Title: COA6 Cytochrome c oxidase assembly factor 6, Saccharomyces cerevisiae

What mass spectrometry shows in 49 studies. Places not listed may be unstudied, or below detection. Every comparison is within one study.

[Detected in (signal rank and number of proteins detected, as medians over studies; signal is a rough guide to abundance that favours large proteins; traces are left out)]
* colonies — #1100 of 2500 (1 study)
* cultured cells — #1700 of 3500 (37 studies, middle half 1200 to 2200)
* meiotic cells — #1600 of 2600 (1 study)

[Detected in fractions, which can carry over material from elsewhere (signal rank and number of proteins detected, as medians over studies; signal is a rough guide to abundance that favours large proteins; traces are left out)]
* cultured cells, mitochondria — #420 of 2800 (3 studies, 360 to 620)
* cultured cells, nucleus — #680 of 3300 (1 study)

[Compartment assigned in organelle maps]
* mitochondrion — yeast cells

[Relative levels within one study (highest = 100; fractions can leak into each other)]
* fractions of cultured cells: 100 kDa filter retentate 100, 30 kDa filter retentate 2, 50 kDa filter retentate 1
* fractions of cultured cells: 3,000 g pellet 100, 1,000 g pellet 94, 6,000 g pellet 23, 78,000 g pellet 12, down to cytosol 3

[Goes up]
* wild-type Saccharomyces cerevisiae cells grown in SCD medium | tunicamycin (4 h) vs untreated | 1.6-fold (n=4)
* Saccharomyces cerevisiae cells | ethanol vs glucose as carbon source, wild type | 4-fold (n=4)
* haploid Saccharomyces cerevisiae cells grown in SCD medium | prior heat shock vs no heat shock, 1 h glucose starvation | 1.6-fold (n=4)

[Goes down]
* Saccharomyces cerevisiae cells | 2 h recovery vs YPE growth, wild type | 1.7-fold (n=3)
* whole-cell homogenate of Saccharomyces cerevisiae (strain SSY122) cells grown in SCD medium | 8 mM DTT (2 h) vs untreated | 3.9-fold (n=3)

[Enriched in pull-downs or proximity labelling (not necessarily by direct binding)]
* streptavidin pull-downs of biotinylated proteins from isolated mitochondria of Saccharomyces cerevisiae | intermembrane space APEX vs no APEX, wild type | quantified only in WT IMS-APEX (n=4)